## EWSR1 EWS RNA binding protein 1 in Macaca fascicularis

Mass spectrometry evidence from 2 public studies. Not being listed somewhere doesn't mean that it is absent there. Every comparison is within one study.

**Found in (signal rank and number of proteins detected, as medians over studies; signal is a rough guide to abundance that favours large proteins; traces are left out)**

  cerebral cortex; #1200 of 5300 (1 study)
  spinal cord; #2000 of 5200 (1 study)

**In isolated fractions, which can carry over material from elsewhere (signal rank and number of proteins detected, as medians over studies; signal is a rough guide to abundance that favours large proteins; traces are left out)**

  cerebral cortex, synaptosomes; #880 of 7900 (1 study)